PSMD11 – 26S proteasome non-ATPase regulatory subunit 11, Homo sapiens [O00231] (entries 1 to 243 of 1218)

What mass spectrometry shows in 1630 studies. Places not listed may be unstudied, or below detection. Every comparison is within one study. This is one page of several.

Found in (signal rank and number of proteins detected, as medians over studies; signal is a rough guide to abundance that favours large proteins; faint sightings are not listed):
- OECM-1 cells	#45 of 6700 (1 study)
- cultured breast cell line	#85 of 6900 (1 study)
- giant cell tumor of bone cells	#100 of 7000 (1 study)
- 143B cells	#82 of 4500 (1 study)
- osteosarcoma cells	#130 of 7100 (1 study)
- 1321N1 cells	#170 of 11000 (1 study)
- bone marrow mesenchymal stem cells	#100 of 4000 (3 studies, 99 to 560)
- osteoblasts	#140 of 7100 (1 study)
- JJN-3 cells	#160 of 8400 (1 study)
- TT cells	#170 of 8100 (1 study)
- fibroblasts (Homo sapiens with human cytomegalovirus)	#170 of 6600 (1 study)
- COR-L24 cells	#200 of 8500 (1 study)
- Huh7 cells (Homo sapiens with MERS coronavirus)	#180 of 6900 (1 study)
- OCI-Ly1 cells	#200 of 7900 (1 study)
- LM2 cells	#190 of 7400 (1 study)
- placenta barrier model	#190 of 7000 (1 study)
- SKOV3-IP1 cells	#180 of 6300 (1 study)
- NCI-H929 cells	#220 of 8500 (1 study)
- CD8+ CAR-T cells	#190 of 6400 (1 study)
- dorsolateral prefrontal cortex	#130 of 2800 (1 study)
- mammary epithelial and breast cancer cell lines	#160 of 4300 (1 study)
- THP-1 macrophages (Homo sapiens with Vaccinia virus)	#210 of 7200 (1 study)
- HCC827 cells	#170 of 4500 (2 studies, 130 to 210)
- LS1034 cells	#230 of 7900 (1 study)
- LS180 cells	#270 of 11000 (1 study)
- CHME3 cells	#160 of 3800 (1 study)
- kidney organoids	#170 of 3800 (2 studies, 150 to 190)
- low-grade serous ovarian cancer cells	#160 of 3400 (1 study)
- U-87 MG cells	#200 of 5200 (4 studies, 20 to 510)
- OCI cells	#150 of 2900 (1 study)
- Huh7 cells (Homo sapiens with SARS coronavirus)	#230 of 6500 (1 study)
- lentoid bodies	#270 of 8700 (1 study)
- cultured cancer cells	#270 of 8300 (1 study)
- Ewing sarcoma cells	#250 of 7300 (1 study)
- KYSE-270 cells	#270 of 8300 (1 study)
- 293T cells (Homo sapiens with Severe acute respiratory syndrome coronavirus 2)	#270 of 7600 (1 study)
- cholangiocytes	#280 of 7500 (1 study)
- H4 cells	#230 of 5100 (1 study)
- HFFF2 cells (Homo sapiens with Human betaherpesvirus 5)	#270 of 6800 (1 study)
- Panc 10.05 cells	#240 of 5500 (1 study)
- enteroids	#260 of 6300 (1 study)
- MCF7 and T47D cells	#290 of 7400 (1 study)
- pancreatic cancer cells	#270 of 6300 (3 studies, 190 to 660)
- iPSC-derived astrocytes (Homo sapiens with JC polyomavirus)	#300 of 7600 (1 study)
- HFFF-TERT fibroblasts (Homo sapiens with human cytomegalovirus)	#260 of 5800 (1 study)
- RKO cells	#250 of 5200 (9 studies, middle half 220 to 400)
- SNU-387 cells	#280 of 6300 (2 studies, 41 to 520)
- urothelial tumor cells	#220 of 3700 (1 study)
- Expi293F cells	#210 of 3400 (1 study)
- SK-HEP-1 cells	#220 of 3600 (1 study)
- naive pluripotent stem cells	#240 of 4300 (1 study)
- Flp-In 293 cells	#320 of 7700 (1 study)
- astrocytes (Homo sapiens with Severe acute respiratory syndrome coronavirus 2)	#270 of 5600 (1 study)
- OV81.2 cells	#310 of 7200 (1 study)
- HFF-1 cells (Homo sapiens with Human betaherpesvirus 5)	#260 of 5100 (1 study)
- intestinal epithelial cell monolayers	#280 of 5500 (1 study)
- GAMG cells	#310 of 7000 (2 studies, 250 to 370)
- WaGa cells (Homo sapiens with Merkel cell polyomavirus)	#240 of 4200 (1 study)
- SU.86.86 cells	#340 of 7900 (1 study)
- SCC61 cells	#220 of 3300 (1 study)
- T-ALL cells	#340 of 7500 (1 study)
- PSN1 cells	#370 of 8900 (1 study)
- GP2d cells	#310 of 6200 (1 study)
- HCCLM3 cells	#300 of 5800 (1 study)
- H1944 cells	#200 of 2700 (1 study)
- urothelial tumoroids	#240 of 3800 (1 study)
- DAOY cells	#300 of 5900 (2 studies, 160 to 440)
- A375 cells	#290 of 5600 (16 studies, middle half 260 to 450)
- astrocytes (Homo sapiens with Human immunodeficiency virus 1 with Severe acute respiratory syndrome coronavirus 2)	#290 of 5600 (1 study)
- iPSC-derived myoblasts	#300 of 5700 (1 study)
- reticulocytes	#140 of 1200 (1 study)
- MEL202 R625G-DEG cells	#350 of 7900 (1 study)
- MDA-MB-231-LM2 cells	#300 of 5600 (1 study)
- LNCaP AI cells	#330 of 6700 (1 study)
- hESC-derived organoids	#340 of 7200 (1 study)
- skin organoid epidermis	#340 of 7100 (1 study)
- glioma stem cells	#340 of 7000 (3 studies, 170 to 460)
- SiHa cells (Homo sapiens with Human papillomavirus type 16)	#250 of 3900 (1 study)
- gingival fibroblasts (Homo sapiens with Human alphaherpesvirus 1)	#290 of 5200 (1 study)
- U1 cells (Homo sapiens with Human immunodeficiency virus 1)	#330 of 6400 (1 study)
- iPSC-derived cardiac cells	#340 of 6800 (1 study)
- differentiated neural progenitor cells	#320 of 5900 (1 study)
- HFFF-TERT fibroblasts (Homo sapiens with Human betaherpesvirus 5)	#350 of 7000 (2 studies, 270 to 420)
- midbrain organoids	#270 of 4400 (2 studies, 250 to 290)
- SNU-423 cells	#340 of 6600 (1 study)
- 293T cells	#310 of 5400 (2 studies, 260 to 360)
- A549 cells (Homo sapiens with Simian adenovirus Y25 with Severe acute respiratory syndrome coronavirus 2)	#340 of 6400 (1 study)
- VL-17A cells	#340 of 6100 (1 study)
- BJ fibroblasts	#220 of 2500 (1 study)
- cervical squamous cell carcinoma cells	#340 of 6300 (1 study)
- HT-1080 cells	#310 of 5000 (5 studies, 240 to 640)
- HEK293A cells	#290 of 4400 (1 study)
- JeKo-1 cells	#320 of 5500 (1 study)
- IMR-90 cells	#380 of 7500 (1 study)
- kidney tubular epithelial cells	#420 of 9200 (1 study)
- K562 cells	#340 of 5900 (24 studies, middle half 280 to 590)
- D283 Med cells	#430 of 9600 (1 study)
- tumor pericytes	#330 of 5600 (1 study)
- Hep3B2.1-7 cells	#360 of 6600 (1 study)
- ERα-CALUX cells	#310 of 4700 (1 study)
- OCI-AML5 cells	#340 of 5900 (1 study)
- iPSC-derived dopaminergic neurons	#420 of 8800 (1 study)
- iPSC-derived retinal pigment epithelium	#390 of 7600 (1 study)
- H4 neuroglioma cells	#270 of 3500 (1 study)
- hepatic progenitor cells	#270 of 3400 (1 study)
- EGI-1 cells	#350 of 5800 (1 study)
- C3A cells	#270 of 3400 (1 study)
- RPE1 cells	#250 of 3000 (5 studies, 190 to 400)
- SK-MEL-147 cells	#410 of 8000 (1 study)
- T-REx-293 cells	#390 of 7100 (2 studies, 280 to 500)
- intestine	#240 of 2600 (1 study)
- UM-UC-3 cells	#300 of 4100 (2 studies, 230 to 370)
- Ramos cells	#310 of 4500 (5 studies, 200 to 390)
- SK-N-BE(2) cells (Homo sapiens with Human alphaherpesvirus 3)	#350 of 5600 (1 study)
- skeletal muscle organoids	#140 of 920 (1 study)
- induced pluripotent stem cells	#390 of 7000 (20 studies, middle half 360 to 500)
- SKM-1 cells	#370 of 6000 (1 study)
- RD cells (Homo sapiens with Enterovirus A71)	#240 of 2600 (1 study)
- HBEC3-KT cells	#320 of 4600 (1 study)
- iPSC-derived neural cells	#440 of 8300 (1 study)
- pancreatic duct-like organoids	#350 of 5200 (2 studies, 300 to 390)
- ML-2 cells	#370 of 5800 (1 study)
- SIG-M5 cells	#370 of 5800 (1 study)
- A549 cells (Homo sapiens with Influenza B virus)	#350 of 5300 (1 study)
- dental pulp stem cells	#320 of 4400 (1 study)
- MNT-1 cells	#370 of 5800 (2 studies, 210 to 530)
- H9 embryonic stem cells	#330 of 4600 (1 study)
- A549 cells (Homo sapiens with Influenza A virus)	#410 of 7100 (4 studies, 270 to 590)
- brain microvascular endothelial cells	#340 of 4900 (5 studies, 310 to 1100)
- Caco-2 cells (Homo sapiens with Severe acute respiratory syndrome coronavirus 2)	#350 of 5100 (4 studies, 280 to 380)
- cancer cell lines	#410 of 6900 (2 studies, 170 to 660)
- trophectoderm-like cells	#460 of 8600 (1 study)
- GSC456 glioblastoma stem cells	#410 of 7000 (1 study)
- RCC4 cells	#400 of 6300 (1 study)
- embryonic stem cells	#420 of 7100 (6 studies, 260 to 840)
- SK-MEL-28 cells	#420 of 7000 (2 studies, 290 to 540)
- HMC3 cells	#450 of 8100 (2 studies, 250 to 640)
- SU-DIPGXIII cells	#260 of 2600 (1 study)
- HUVEC	#390 of 6000 (7 studies, 220 to 870)
- MM6 cells	#390 of 5900 (1 study)
- BLM cells	#440 of 7700 (1 study)
- bronchial epithelial cells (Homo sapiens with Severe acute respiratory syndrome-related coronavirus)	#370 of 5400 (1 study)
- bone marrow reticulocytes	#210 of 1700 (1 study)
- SD-1 cells	#380 of 5700 (1 study)
- Huh7 cells (Homo sapiens with Severe acute respiratory syndrome coronavirus 2)	#390 of 5900 (2 studies, 350 to 430)
- SaOS-2 cells	#370 of 5400 (2 studies, 360 to 380)
- SNU-C5 cells (Homo sapiens with Escherichia coli)	#490 of 9100 (1 study)
- iPSC-derived neuronal cells	#450 of 7600 (1 study)
- T47D cells	#330 of 4300 (8 studies, middle half 260 to 430)
- H1299 cells	#440 of 7300 (3 studies, 330 to 830)
- NALM-6 cells	#460 of 8100 (1 study)
- dermal lymphatic endothelial cells	#350 of 4600 (1 study)
- SET-2 cells	#400 of 5900 (1 study)
- bronchial epithelial cells (Homo sapiens with Severe acute respiratory syndrome coronavirus 2)	#380 of 5400 (1 study)
- EOL-1 cells	#400 of 5900 (1 study)
- N/TERT keratinocytes	#360 of 4700 (1 study)
- A1847 cells	#340 of 4400 (1 study)
- cortical organoids	#360 of 4800 (5 studies, 200 to 460)
- Calu-3 cells (Homo sapiens with Severe acute respiratory syndrome coronavirus 2)	#450 of 7400 (4 studies, 300 to 580)
- oocytes	#230 of 1900 (1 study)
- retinal pigment epithelium	#440 of 7100 (1 study)
- liver sinusoidal endothelial cells	#430 of 6800 (1 study)
- HK-2 cells (Homo sapiens with Severe acute respiratory syndrome coronavirus 2)	#350 of 4300 (1 study)
- HPNE cells	#370 of 4900 (1 study)
- HEL92.1.7 cells	#400 of 5800 (1 study)
- iPSC-derived endothelial cells	#430 of 6700 (1 study)
- Mono-Mac-6 cells	#410 of 6000 (1 study)
- luminal progenitor cells	#400 of 5800 (1 study)
- SW48 cells	#310 of 3400 (1 study)
- ACH-3P cells	#270 of 2600 (1 study)
- A549 cells	#420 of 6200 (33 studies, middle half 280 to 600)
- low-grade serous ovarian carcinoma cell lines	#390 of 5500 (1 study)
- lymphoma cell lines	#510 of 9100 (1 study)
- SeAx cells	#310 of 3500 (1 study)
- Ewing sarcoma xenograft tumors (Homo sapiens with Mus musculus)	#400 of 5600 (1 study)
- NT2-D1 cells	#370 of 4800 (1 study)
- coronary artery smooth muscle cells	#320 of 3600 (2 studies, 310 to 330)
- PNT1A cells	#390 of 5300 (1 study)
- synovial membrane	#450 of 7000 (1 study)
- HUVEC-CS cells	#410 of 5900 (1 study)
- Huh7 cells	#440 of 6900 (13 studies, middle half 380 to 720)
- DLD-1 cells	#350 of 4200 (8 studies, middle half 270 to 400)
- iPS cells	#310 of 3400 (5 studies, 270 to 520)
- gingival epithelial cells	#180 of 1100 (1 study)
- urothelial cells	#470 of 7500 (1 study)
- mesangial cells	#450 of 6800 (1 study)
- BJ-5ta cells	#440 of 6400 (1 study)
- SUM159PT cells	#400 of 5600 (6 studies, 280 to 560)
- myoblasts	#280 of 2700 (2 studies, 210 to 350)
- gastric tumor tissue	#210 of 1500 (1 study)
- WM239A cells	#460 of 7200 (1 study)
- HFFF-TERT fibroblasts	#450 of 6900 (2 studies, 320 to 590)
- NCI-H1568 cells	#460 of 7200 (1 study)
- SQ20B cells	#310 of 3200 (1 study)
- B-ALL cells	#230 of 1800 (1 study)
- U251 cells	#400 of 5400 (3 studies, 290 to 560)
- Jurkat cells	#410 of 5600 (19 studies, middle half 350 to 560)
- PL-21 cells	#420 of 5700 (1 study)
- MEG-01 cells	#470 of 7300 (2 studies, 450 to 500)
- urothelial cells (Homo sapiens with BK polyomavirus)	#480 of 7500 (1 study)
- BT-20 cells	#430 of 6000 (2 studies, 350 to 510)
- SW480 cells	#450 of 6500 (9 studies, middle half 290 to 550)
- HCT116 cells	#400 of 5100 (34 studies, middle half 290 to 500)
- mature monocyte-derived dendritic cells (Homo sapiens with human herpesvirus 2)	#340 of 3800 (1 study)
- organotypic epidermis	#460 of 6700 (1 study)
- THP-1 cells (Homo sapiens with Semliki Forest virus)	#390 of 4900 (1 study)
- MKL-1 cells (Homo sapiens with Merkel cell polyomavirus)	#350 of 3900 (1 study)
- iPSC-derived cortical neurons	#410 of 5500 (2 studies, 300 to 520)
- DKFZ-BT40 cells	#420 of 5600 (1 study)
- HCC1937 cells	#360 of 4100 (1 study)
- A375R cells	#420 of 5600 (1 study)
- trophoblast stem cells	#410 of 5200 (2 studies, 220 to 600)
- NT2 cells	#440 of 6100 (2 studies, 430 to 460)
- SNU-475 cells	#180 of 1000 (1 study)
- germinal vesicle oocytes	#440 of 6000 (1 study)
- Kasumi-1 cells	#380 of 4500 (3 studies, 94 to 410)
- SH-SY5Y cells	#480 of 7100 (16 studies, middle half 420 to 570)
- NCI-H1975 cells	#420 of 5500 (2 studies, 420 to 430)
- CD34+ hematopoietic stem/progenitor cells	#480 of 7000 (1 study)
- TIG-3 cells	#470 of 6700 (1 study)
- RC-K8 cells	#510 of 7800 (1 study)
- Calu-3 cells	#500 of 7400 (2 studies, 450 to 540)
- UT-7 cells	#440 of 5900 (1 study)
- HFFF-TERT fibroblasts (Homo sapiens with Vaccinia virus)	#480 of 6900 (2 studies, 320 to 640)
- Flp-In T-REx 293 cells	#530 of 8300 (1 study)
- olfactory neuroepithelial cells	#310 of 2900 (1 study)
- MDA-MB-468 cells	#430 of 5600 (5 studies, 280 to 450)
- U2OS cells	#400 of 4800 (20 studies, middle half 280 to 520)
- A673 cells	#450 of 5900 (2 studies, 300 to 590)
- U937 cells	#420 of 5400 (6 studies, 270 to 640)
- hepatocyte-like cells	#330 of 3300 (1 study)
- gastric tumor tissue immune cells	#240 of 1600 (1 study)
- trophectoderm stem cells	#320 of 3000 (1 study)
- A-498 cells	#430 of 5300 (2 studies, 390 to 460)
- EA.hy926 cells	#520 of 7900 (2 studies, 450 to 580)
- SK-N-SH cells (Homo sapiens with West Nile virus)	#330 of 3200 (1 study)
- ECRF24 cells	#340 of 3300 (1 study)
- Panc-1 cells	#440 of 5600 (8 studies, middle half 380 to 560)
- UPMD2 cells	#330 of 3200 (1 study)
- fibroblasts (Homo sapiens with Murine respirovirus)	#510 of 7300 (1 study)
- PC-3 cells	#450 of 5800 (10 studies, middle half 380 to 780)
- SUIT-2.028 cells	#250 of 1700 (1 study)
- myoblasts (Homo sapiens with Zika virus)	#340 of 3300 (1 study)